# Saccharomyces cerevisiae ILS1 (Isoleucine--tRNA ligase, cytoplasmic) [P09436]

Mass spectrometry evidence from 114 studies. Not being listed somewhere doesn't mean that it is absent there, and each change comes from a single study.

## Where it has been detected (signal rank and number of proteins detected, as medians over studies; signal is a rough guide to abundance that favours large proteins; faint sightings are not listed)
• cultured cells; no. 180 of 2800 (95 studies, middle half 100 to 320)
• colonies; no. 330 of 2500 (1 study)
• meiotic cells; no. 450 of 2600 (1 study)

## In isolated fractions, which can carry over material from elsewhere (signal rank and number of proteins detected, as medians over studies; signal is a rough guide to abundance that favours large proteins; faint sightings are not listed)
• cultured cells, soluble fraction; no. 110 of 2200 (4 studies, 67 to 140)
• cultured cells, insoluble fraction; no. 150 of 3000 (2 studies, 150 to 160)
• cultured cells, chromatin; no. 260 of 4300 (2 studies, 220 to 300)
• cultured cells, cytosol; no. 210 of 2600 (1 study)
• cultured cells, polysome fraction F2 (disomes); no. 150 of 920 (1 study)
• cultured cells, monosome fraction F1; no. 160 of 1000 (1 study)
• cultured cells, ribosomes; no. 240 of 1900 (1 study)
• cultured cells, heavy polysome fraction F5; no. 140 of 680 (1 study)
• cultured cells, polysome fraction F4; no. 150 of 810 (1 study)
• cultured cells, polysome fraction F3; no. 160 of 840 (1 study)
• cultured cells, vacuoles; no. 260 of 1200 (3 studies, 150 to 270)
• cultured cells, nucleus; no. 530 of 3400 (2 studies, 260 to 800)
• cultured cells, 24,000 g pellet; no. 550 of 3400 (1 study)
• cultured cells, 12,000 g pellet; no. 590 of 3600 (1 study)
• cultured cells, 3,000 g pellet; no. 710 of 3900 (1 study)
• cultured cells, 1,000 g pellet; no. 710 of 3900 (1 study)
• cultured cells, 6,000 g pellet; no. 780 of 4000 (1 study)
• cultured cells, 78,000 g pellet; no. 810 of 2800 (1 study)

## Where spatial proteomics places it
• cytosol; yeast cells

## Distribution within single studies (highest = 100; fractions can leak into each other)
• fractions of cultured cells: whole 100, crude membranes 16, ER membranes, Rtn1 immunoisolation 14, carbonate-washed membranes 12
• fractions of cultured cells: 100 kDa filter retentate 100, 50 kDa filter retentate 16
• fractions of cultured cells: cytosol 100, 3,000 g pellet 24, 1,000 g pellet 23, 12,000 g pellet 20, down to 78,000 g pellet 9

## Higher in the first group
• chromatin fraction of alpha-factor G1-arrested Saccharomyces cerevisiae cells; Zeocin vs untreated, in wild-type cells: 1.5× (n=3)
• clarified lysate of Saccharomyces cerevisiae BY4742 cells from log-phase culture; desiccated and rehydrated soluble fraction vs total lysate: 1.6× (n=3)

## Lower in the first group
• wild-type Saccharomyces cerevisiae cells grown in SCD medium; tunicamycin (4 h) vs untreated: 1.5× (n=4)
• Saccharomyces cerevisiae chemostat cultures at dilution rate 0.2 per hour; nitrogen limitation (C/N 50) vs carbon limitation: 1.4× (n=2)
• Saccharomyces cerevisiae cells; ethanol vs glucose as carbon source, wild type: 1.6× (n=4)
• haploid Saccharomyces cerevisiae cells grown in SCD medium; prior heat shock vs no heat shock, 1 h glucose starvation: 1.5× (n=4)

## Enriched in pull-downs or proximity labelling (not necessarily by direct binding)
• anti-FLAG pull-downs from lysed mitochondria of Saccharomyces cerevisiae; Phb2-FLAG pull-down vs untagged wild-type control, LDS elution: 7× (n=3)

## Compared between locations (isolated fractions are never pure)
• high-speed sedimentation fractions of cross-linked lysate of Saccharomyces cerevisiae cells expressing Myc-tagged Tpk3; pellet vs supernatant fraction, unstressed: 11× lower (n=3)
• Saccharomyces cerevisiae cells expressing Elo3 bait grown in SCD complete medium; Elo3-isolated ER membranes vs whole cell lysate: 5.4× lower (n=3)
• Saccharomyces cerevisiae cells expressing Rtn1 bait grown in SCD complete medium; Rtn1-isolated ER membranes vs whole cell lysate: 4.8× lower (n=3)

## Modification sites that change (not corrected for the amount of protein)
• S1059 phosphorylation (P09436): Saccharomyces cerevisiae BY4741 cells; starvation vs exponential growth: 1.9× higher (n=2)
• S9 phosphorylation (P09436): Saccharomyces cerevisiae wild-type cells grown in synthetic dextrose complete medium; nitrogen starvation vs exponential growth, wild type: 1.7× higher (n=6)
• S920 phosphorylation (P09436): Saccharomyces cerevisiae wild-type cells grown in synthetic dextrose complete medium; nitrogen starvation vs exponential growth, wild type: 1.6× higher (n=6)
• T406 phosphorylation (P09436): Saccharomyces cerevisiae cells grown in SD medium; 8 days of starvation vs exponential growth, both untreated: quantified only in day 8 untreated (n=3)